# GTF2E1, General transcription factor IIE subunit 1 in Homo sapiens (entries 1 to 240 of 481)

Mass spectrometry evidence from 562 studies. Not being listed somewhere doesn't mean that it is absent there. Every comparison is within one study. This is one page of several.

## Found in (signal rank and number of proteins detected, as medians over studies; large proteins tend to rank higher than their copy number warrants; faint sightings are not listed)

JJN-3 cells; rank 1400 of 8400 (1 study)
KBM-7 cells; rank 1600 of 7500 (1 study)
NCI-H929 cells; rank 1700 of 8500 (1 study)
colon cancer cells; rank 1500 of 6100 (1 study)
K029A cells; rank 1600 of 6600 (1 study)
PSN1 cells; rank 1900 of 8900 (1 study)
cultured breast cell line; rank 1900 of 6900 (1 study)
SEM cells; rank 2000 of 8100 (1 study)
RC-K8 cells; rank 2100 of 7800 (1 study)
HCT-15 cells; rank 1800 of 5900 (2 studies)
cancer cell lines; rank 1900 of 6900 (2 studies, 1500 to 2400)
NALM-6 cells; rank 2200 of 8100 (1 study)
iPSC-derived endothelial cells; rank 2000 of 6700 (1 study)
A2780 cells; rank 2100 of 7300 (3 studies, 1400 to 3400)
SK-MEL-147 cells; rank 2200 of 8000 (1 study)
renal proximal tubular epithelial cells (Homo sapiens with BK polyomavirus); rank 2200 of 7500 (1 study)
renal proximal tubular epithelial cells; rank 2200 of 7500 (1 study)
LNCaP cells; rank 2000 of 6000 (7 studies, 1400 to 2500)
KYSE-270 cells; rank 2300 of 8300 (1 study)
induced pluripotent stem cells; rank 2300 of 7700 (15 studies, middle half 1900 to 3300)
fibroblasts (Homo sapiens with Human betaherpesvirus 5); rank 2200 of 6900 (1 study)
Caco-2 cells; rank 2200 of 6800 (3 studies, 2200 to 3200)
MDA-MB-436 cells; rank 1100 of 1600 (1 study)
H9 embryonic stem cells; rank 1800 of 4600 (1 study)
AMO-1 cells; rank 1700 of 3900 (2 studies, 1100 to 2300)
OCI-Ly1 cells; rank 2400 of 7900 (1 study)
NT2-D1 cells; rank 1900 of 4800 (1 study)
ovarian clear cell carcinoma cells; rank 2200 of 6100 (1 study)
pluripotent stem cells; rank 2100 of 5600 (1 study)
MNT-1 cells; rank 2100 of 5800 (2 studies, 1500 to 2800)
MO3.13 cells; rank 1100 of 1700 (1 study)
coronary artery endothelial cells; rank 1700 of 3900 (2 studies, 1600 to 1900)
lentoid bodies; rank 2600 of 8700 (1 study)
MOLT-4 cells; rank 2100 of 5600 (2 studies, 1700 to 2500)
OV81.2 cells; rank 2400 of 7200 (1 study)
T2 cells; rank 2000 of 4700 (1 study)
MD55A3 cells; rank 2500 of 7700 (1 study)
COR-L24 cells; rank 2600 of 8500 (1 study)
cancer-associated fibroblasts; rank 2300 of 6400 (1 study)
HK-2 cells (Homo sapiens with Severe acute respiratory syndrome coronavirus 2); rank 1900 of 4300 (1 study)
SeAx cells; rank 1700 of 3500 (1 study)
trophectoderm-like cells; rank 2800 of 8600 (1 study)
BLM cells; rank 2600 of 7700 (1 study)
iPS cells; rank 2500 of 7100 (2 studies, 2100 to 3000)
H1792 cells; rank 1600 of 2900 (1 study)
skin fibroblasts; rank 2600 of 7300 (2 studies, 1500 to 3700)
HMy2.C1R cells; rank 2700 of 7700 (1 study)
T-REx-293 cells; rank 2900 of 8900 (1 study)
LM3 cells; rank 2200 of 5300 (1 study)
Kasumi-1 cells; rank 2100 of 4500 (3 studies, 1300 to 3600)
A549 cells (Homo sapiens with Simian adenovirus Y25 with Severe acute respiratory syndrome coronavirus 2); rank 2500 of 6400 (1 study)
Caco-2 cells (Homo sapiens with Severe acute respiratory syndrome coronavirus 2); rank 2200 of 4900 (3 studies, 2100 to 3100)
iPSC-derived neuronal cells; rank 2700 of 7600 (1 study)
T-ALL cells; rank 2700 of 7500 (1 study)
osteosarcoma cells; rank 2600 of 7100 (1 study)
NCI-H1975 cells; rank 2300 of 5500 (2 studies, 1900 to 2700)
U1 cells (Homo sapiens with Human immunodeficiency virus 1); rank 2500 of 6400 (1 study)
Ramos cells; rank 2400 of 5500 (4 studies, 2200 to 2500)
MEL202 R625G-DEG cells; rank 2800 of 7900 (1 study)
EBC-1 cells; rank 2200 of 5000 (2 studies, 1400 to 3100)
urothelial cells (Homo sapiens with BK polyomavirus); rank 2800 of 7500 (1 study)
iPSC-derived macrophages; rank 3100 of 9100 (1 study)
LNCaP AI cells; rank 2700 of 6700 (1 study)
A549 cells (Homo sapiens with Human adenovirus C serotype 5); rank 2400 of 5600 (1 study)
SET-2 cells; rank 2500 of 5900 (1 study)
U-87 MG cells; rank 2900 of 7900 (2 studies, 2700 to 3000)
Jurkat cells; rank 2600 of 6500 (12 studies, middle half 1900 to 2900)
hESC-derived organoids; rank 2800 of 7200 (1 study)
Mast97 cells; rank 3000 of 8700 (1 study)
A549 cells (Homo sapiens with Severe acute respiratory syndrome coronavirus 2); rank 2600 of 6000 (2 studies, 1600 to 3500)
GP2d cells; rank 2600 of 6200 (1 study)
double-positive cells; rank 2500 of 5800 (1 study)
U2OS cells; rank 2700 of 6500 (12 studies, middle half 2000 to 3500)
HMC3 cells; rank 3000 of 8100 (2 studies, 2500 to 3500)
bone marrow plasma cells; rank 2600 of 5900 (1 study)
A549-ACE2 cells (Homo sapiens with Severe acute respiratory syndrome-related coronavirus); rank 2500 of 5700 (1 study)
HCT116 cells; rank 2600 of 6000 (25 studies, middle half 2400 to 3100)
MelJuSo cells; rank 2700 of 6700 (1 study)
BT-549 cells; rank 2800 of 7000 (3 studies, 2600 to 3000)
A549-hACE2 cells; rank 2800 of 6700 (1 study)
A549-hACE2 cells (Homo sapiens with Severe acute respiratory syndrome coronavirus 2); rank 2800 of 6700 (1 study)
MCF-7 cells; rank 2800 of 6900 (13 studies, middle half 2600 to 3300)
HFFF2 cells (Homo sapiens with Human betaherpesvirus 5); rank 2800 of 6800 (1 study)
HUVEC; rank 3000 of 7500 (4 studies, 2000 to 4400)
neurons; rank 2600 of 5800 (1 study)
DU145 cells; rank 2700 of 6200 (2 studies, 2200 to 3200)
A-498 cells; rank 3000 of 7400 (1 study)
MCF7 and T47D cells; rank 3000 of 7400 (1 study)
PC-3 cells; rank 3000 of 7500 (5 studies, 1900 to 3600)
prostate cancer cells; rank 3200 of 8400 (2 studies, 1800 to 4500)
RKO cells; rank 2900 of 7000 (5 studies, 1500 to 3500)
DAOY cells; rank 2700 of 5900 (2 studies, 2600 to 2800)
NLF cells; rank 2100 of 3600 (1 study)
urothelial cells; rank 3000 of 7500 (1 study)
astrocytes (Homo sapiens with Human immunodeficiency virus 1 with Severe acute respiratory syndrome coronavirus 2); rank 2600 of 5600 (1 study)
A549 cells; rank 2800 of 6500 (20 studies, middle half 2300 to 3600)
iPSC-derived neurons; rank 2900 of 6800 (6 studies, 1000 to 5100)
Expi293F cells; rank 2000 of 3400 (1 study)
SK-OV-3 cells; rank 2400 of 4800 (1 study)
MIA PaCa-2 cells; rank 2800 of 6400 (6 studies, 2600 to 4500)
DLD-1 cells; rank 3100 of 7800 (4 studies, 1300 to 3500)
embryonic stem cells; rank 3000 of 7200 (5 studies, 2800 to 3200)
HaCaT cells; rank 3200 of 8400 (3 studies, 3200 to 4600)
KMS-34 cells; rank 2400 of 4700 (1 study)
NB1 cells; rank 3200 of 8300 (2 studies, 2700 to 3800)
OE33 cells; rank 2400 of 4600 (2 studies, 2300 to 2400)
colon organoids; rank 3000 of 7500 (1 study)
fibroblasts (Homo sapiens with human cytomegalovirus); rank 2900 of 6600 (1 study)
HCCLM3 cells; rank 2700 of 5800 (1 study)
HAP1 cells; rank 3000 of 7100 (10 studies, middle half 2700 to 3300)
MAST109 cells; rank 3300 of 8700 (1 study)
fibroblasts; rank 3000 of 7300 (3 studies, 2700 to 5000)
fibroblasts (Homo sapiens with Murine respirovirus); rank 3000 of 7300 (1 study)
pancreatic cancer cells; rank 3000 of 7000 (2 studies, 2300 to 3700)
SK-N-SH cells (Homo sapiens with Severe acute respiratory syndrome coronavirus 2); rank 2400 of 4600 (1 study)
K562 cells; rank 3000 of 6900 (19 studies, middle half 2400 to 3600)
HFFF-TERT fibroblasts (Homo sapiens with Human betaherpesvirus 5); rank 3200 of 7800 (1 study)
THP-1 cells; rank 2800 of 6100 (7 studies, 2600 to 3900)
astrocytes (Homo sapiens with Severe acute respiratory syndrome coronavirus 2); rank 2700 of 5600 (1 study)
giant cell tumor of bone cells; rank 3000 of 7000 (1 study)
MDA-MB-468 cells; rank 3700 of 11000 (1 study)
lymphoma cell lines; rank 3400 of 9100 (1 study)
SIG-M5 cells; rank 2800 of 5800 (1 study)
KM12 cells; rank 3000 of 6700 (1 study)
TIG-3 cells; rank 3000 of 6700 (1 study)
A549 cells (Homo sapiens with Influenza A virus); rank 3000 of 7100 (4 studies, 2700 to 4100)
SaOS-2 cells; rank 3000 of 7000 (1 study)
OCI-AML2 cells; rank 2600 of 5200 (2 studies, 2000 to 3200)
GSC456 glioblastoma stem cells; rank 3000 of 7000 (1 study)
OCI-AML3 cells; rank 2400 of 4500 (2 studies, 1600 to 3300)
HEK293T cells (Homo sapiens with Severe acute respiratory syndrome coronavirus 2); rank 2700 of 5200 (1 study)
iPSC-derived midbrain progenitor cells; rank 3000 of 6700 (1 study)
ChiPS4 cells; rank 2300 of 3900 (1 study)
Calu-3 cells; rank 3200 of 7400 (2 studies, 2800 to 3600)
OVCAR-8 cells; rank 2900 of 6300 (2 studies, 2300 to 3500)
liver; rank 3100 of 7000 (2 studies, 1300 to 4900)
HEL92.1.7 cells; rank 2800 of 5800 (1 study)
SU.86.86 cells; rank 3300 of 7900 (1 study)
AsPC-1 cells; rank 3000 of 6700 (1 study)
Merkel cell carcinoma xenograft tumor (Homo sapiens with Mus musculus); rank 3900 of 11000 (1 study)
D283 Med cells; rank 3700 of 9600 (1 study)
SH-SY5Y cells; rank 3200 of 7500 (12 studies, middle half 3000 to 3400)
U937 cells; rank 2900 of 5800 (5 studies, 2300 to 3000)
WM239A cells; rank 3200 of 7200 (1 study)
HT-1080 cells; rank 3100 of 6600 (4 studies, 2700 to 4100)
MDA-MB-415 cells; rank 2400 of 4000 (1 study)
iPSC-derived cardiomyocyte differentiation culture; rank 2500 of 4400 (1 study)
OVCAR-3 cells; rank 3500 of 8700 (2 studies, 3200 to 3900)
NCI-H660 cells; rank 3700 of 9500 (1 study)
endothelial cells; rank 2500 of 4300 (1 study)
bone marrow mesenchymal stem cells; rank 3200 of 7100 (1 study)
BEAS-2B cells; rank 2700 of 5100 (2 studies, 1000 to 4400)
CD8+ CAR-T cells; rank 3000 of 6400 (1 study)
BE(2)-C cells; rank 2800 of 5400 (2 studies, 2300 to 3400)
naive pluripotent stem cells; rank 2500 of 4300 (1 study)
MOLM-13 cells; rank 3300 of 7600 (2 studies, 3100 to 3600)
hTERT RPE-1 cells; rank 3400 of 7800 (2 studies, 2400 to 4400)
MEG-01 cells; rank 3300 of 7300 (2 studies, 2500 to 4100)
HL-60 cells; rank 2900 of 5600 (2 studies, 2200 to 3600)
HPAF-II cells; rank 2700 of 4900 (1 study)
neural stem cells; rank 3500 of 8400 (2 studies, 3400 to 3600)
MDA-MB-231 cells; rank 2900 of 5700 (13 studies, middle half 2400 to 3400)
dermal microvascular endothelial cells; rank 3200 of 6700 (2 studies, 2600 to 3800)
NCI-H1650 cells; rank 2300 of 3300 (1 study)
BeWo b30 cells; rank 2300 of 3300 (1 study)
VL-17A cells; rank 3100 of 6100 (1 study)
AC16 cells; rank 3200 of 6500 (2 studies, 3000 to 3300)
1BR3-hTERT cells; rank 3400 of 7400 (1 study)
EOL-1 cells; rank 3000 of 5900 (1 study)
EGI-1 cells; rank 3000 of 5800 (1 study)
A431 cells; rank 3500 of 8000 (2 studies, 2100 to 5000)
limbal epithelial stem cells; rank 2500 of 4100 (1 study)
H4 neuroglioma cells; rank 2300 of 3500 (1 study)
Calu-3 cells (Homo sapiens with Severe acute respiratory syndrome coronavirus 2); rank 3400 of 7400 (3 studies, 2800 to 4700)
HEK293T cells; rank 3200 of 6300 (23 studies, middle half 2700 to 3900)
colorectal cancer organoids; rank 3200 of 6300 (2 studies, 2200 to 4200)
HMEC-1 cells; rank 2300 of 3300 (1 study)
KCNR cells; rank 3700 of 8700 (1 study)
A431/CCKBR cells; rank 2400 of 3500 (1 study)
HepAD38 cells; rank 2700 of 4400 (1 study)
PLB-985 cells; rank 3100 of 5900 (1 study)
astrocytes; rank 3000 of 5600 (1 study)
HaCaT cells (Homo sapiens with Human alphaherpesvirus 1); rank 3100 of 5800 (1 study)
H4 cells; rank 2900 of 5100 (1 study)
NB4 cells; rank 3100 of 6000 (1 study)
melanoma cells; rank 3500 of 7400 (1 study)
hematopoietic stem cells; rank 2400 of 3500 (1 study)
1321N1 cells; rank 4200 of 11000 (1 study)
SK-N-BE(2)-C cells; rank 2800 of 4700 (1 study)
cerebral organoids; rank 3200 of 6100 (4 studies, 2100 to 5000)
BJ-5ta cells; rank 3300 of 6400 (1 study)
peripheral blood mononuclear cells; rank 3100 of 5900 (3 studies, 2900 to 3900)
OPM-2 cells; rank 3700 of 8100 (1 study)
KM12L4a cells; rank 3100 of 5600 (1 study)
neuroblastoma cells; rank 2500 of 3800 (1 study)
ME-1 cells; rank 3100 of 5800 (1 study)
monocytes; rank 2600 of 3900 (1 study)
A549-ACE2 cells; rank 3200 of 6000 (2 studies, 2600 to 3800)
C-28/I2 cells; rank 2500 of 3800 (1 study)
glioma stem cells; rank 3800 of 8500 (2 studies, 3600 to 4000)
glioblastoma cells; rank 3800 of 8700 (2 studies, 3400 to 4300)
mesenchymal stem cells; rank 3400 of 6900 (2 studies, 2700 to 4200)
NCI-H1568 cells; rank 3500 of 7200 (1 study)
mobilized peripheral blood CD34+ cells; rank 3800 of 8300 (1 study)
ERα-CALUX cells; rank 2900 of 4700 (1 study)
LP-1 cells; rank 3800 of 8100 (1 study)
neural progenitor cells; rank 3400 of 6700 (2 studies, 2300 to 4500)
dermal lymphatic endothelial cells; rank 2800 of 4600 (1 study)
HepG2 cells; rank 3600 of 7400 (14 studies, middle half 3100 to 4300)
stem cell-derived cerebral organoids; rank 3100 of 5600 (1 study)
Flp-In T-REx 293 cells; rank 3800 of 8300 (1 study)
mammary epithelial and breast cancer cell lines; rank 2800 of 4300 (1 study)
endothelial colony forming cells; rank 3800 of 8300 (1 study)
patient-derived tumoroids; rank 3400 of 6600 (1 study)
MV4-11 cells; rank 3300 of 6000 (5 studies, 1600 to 3900)
143B cells; rank 2800 of 4500 (1 study)
MM.1S cells; rank 3200 of 5900 (7 studies, 2200 to 3700)
RS4;11 cells; rank 3200 of 5800 (1 study)
Mono-Mac-6 cells; rank 3300 of 6000 (1 study)
DKFZ-BT66 cells; rank 3200 of 5700 (1 study)
22Rv1 cells; rank 3300 of 6000 (5 studies, 2400 to 3600)
iPSC-derived dopaminergic neurons; rank 4000 of 8800 (1 study)
soleus muscle; rank 3300 of 5800 (1 study)
iPSC-derived cardiomyocytes; rank 3500 of 6500 (3 studies, 3400 to 3900)
SW480 cells; rank 3700 of 7400 (6 studies, 2000 to 4500)
PL-21 cells; rank 3300 of 5700 (1 study)
T47D cells; rank 3100 of 5200 (4 studies, 2500 to 3600)
A375 cells; rank 3500 of 6500 (6 studies, 3200 to 4200)
KGN cells; rank 2800 of 4100 (1 study)
MUTZ-3 cells; rank 2800 of 4200 (1 study)
cardiac organoids; rank 3500 of 6600 (1 study)
SKOV3-IP1 cells; rank 3500 of 6300 (1 study)
ARPE-19 cells; rank 4000 of 8300 (1 study)
Flp-In 293 cells; rank 3800 of 7700 (1 study)
Huh7 cells; rank 3800 of 7600 (7 studies, 3400 to 4500)
SK-N-BE(2) cells (Homo sapiens with Human alphaherpesvirus 3); rank 3300 of 5600 (1 study)
brain endothelial cells; rank 4100 of 8500 (1 study)
iPSC-derived neural cells; rank 4000 of 8300 (1 study)
OCI-AML5 cells; rank 3400 of 5900 (1 study)
microglia; rank 3800 of 7200 (1 study)